PGAM1 Phosphoglycerate mutase, Sus scrofa

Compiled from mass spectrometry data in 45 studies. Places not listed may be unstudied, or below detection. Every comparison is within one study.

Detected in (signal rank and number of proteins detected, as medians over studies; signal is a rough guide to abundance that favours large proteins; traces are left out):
• artery [rank 2 of 2100 (1 study)]
• pancreatic ductal organoids [rank 69 of 8300 (1 study)]
• IPEC-J2 cells (Sus scrofa with Salmonella enterica) [rank 40 of 2100 (1 study)]
• IPEC-J2 cells [rank 42 of 2000 (1 study)]
• left ventricle [rank 74 of 5000 (1 study)]
• cerebral cortex [rank 75 of 4600 (1 study)]
• right atrium [rank 83 of 5200 (1 study)]
• caudate nucleus [rank 84 of 5100 (1 study)]
• distal colon [rank 67 of 3200 (1 study)]
• left atrium [rank 86 of 5200 (1 study)]
• right ventricle [rank 93 of 5000 (1 study)]
• stomach pylorus [rank 75 of 3000 (1 study)]
• duodenum [rank 87 of 3500 (1 study)]
• peripheral blood mononuclear cells [rank 79 of 2800 (1 study)]
• jejunum [rank 54 of 1300 (1 study)]
• jejunum (Sus scrofa domesticus with Porcine epidemic diarrhea virus) [rank 53 of 1300 (1 study)]
• heart [rank 77 of 2400 (1 study)]
• lung [rank 100 of 4200 (2 studies, 71 to 140)]
• proximal colon [rank 96 of 3500 (1 study)]
• jejunum [rank 97 of 3500 (1 study)]
• ileum [rank 97 of 3300 (1 study)]
• lung [rank 92 of 2800 (2 studies, 63 to 120)]
• cecum [rank 120 of 3500 (1 study)]
• airway leukocytes [rank 110 of 2400 (1 study)]
• stomach fundus [rank 110 of 2400 (1 study)]
• kidney [rank 130 of 3300 (1 study)]
• pancreas [rank 200 of 6500 (2 studies, 110 to 280)]
• lung lower lobe [rank 140 of 3200 (1 study)]
• articular cartilage [rank 58 of 520 (1 study)]
• heart left ventricle [rank 130 of 2400 (2 studies, 120 to 130)]
• liver [rank 180 of 3700 (2 studies, 98 to 260)]
• anterior pituitary cells [rank 250 of 6400 (1 study)]
• lung upper lobe [rank 180 of 2900 (1 study)]
• endometrium [rank 250 of 5100 (1 study)]
• breast [rank 180 of 2200 (1 study)]
• heart [rank 200 of 1400 (1 study)]
• bladder urothelium [rank 120 of 490 (1 study)]
• blood plasma [rank 210 of 1000 (1 study)]
• sperm [rank 310 of 1800 (1 study)]
• granulosa cells [rank 450 of 3700 (2 studies, 390 to 500)]
• pituitary gland [rank 630 of 6400 (1 study)]
• vocal fold [rank 440 of 1600 (1 study)]
• skeletal muscle [rank 800 of 3000 (1 study)]
• fermented sausage (Sus scrofa with Lactococcus lactis) [rank 770 of 1900 (1 study)]
• small intestine submucosa [rank 740 of 1300 (1 study)]
• glomerulus [rank 830 of 1400 (1 study)]
• sperm [rank 920 of 1700 (1 study)]
• oocytes [rank 990 of 1700 (1 study)]

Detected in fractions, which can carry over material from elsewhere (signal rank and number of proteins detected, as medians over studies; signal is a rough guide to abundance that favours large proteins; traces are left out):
• artery, decellularized extracellular matrix [rank 4 of 2400 (1 study)]
• liver, cytosol [rank 77 of 1300 (1 study)]
• kidney, cytosol [rank 120 of 1600 (1 study)]
• seminal plasma, extracellular vesicles [rank 140 of 1400 (2 studies, 120 to 150)]
• gastric parietal cells, tubulovesicles [rank 190 of 2400 (1 study)]
• stomach, decellularized extracellular matrix [rank 110 of 660 (1 study)]
• gastric parietal cells, stimulation-associated vesicles [rank 210 of 2400 (1 study)]
• heart, extracellular matrix [rank 140 of 530 (1 study)]
• liver, microsomes [rank 460 of 1600 (1 study)]

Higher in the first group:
• blood plasma of female Yorkshire pigs depleted of abundant proteins, 36 h into the experiment; abdominal sepsis with early APRV vs sham laparotomy: 1.8× (n=4)
• skeletal muscle (tibialis cranialis) of 3.5-month-old pigs; Duchenne muscular dystrophy model (DMD exon 52 deletion) vs wild type: 1.5× (n=3)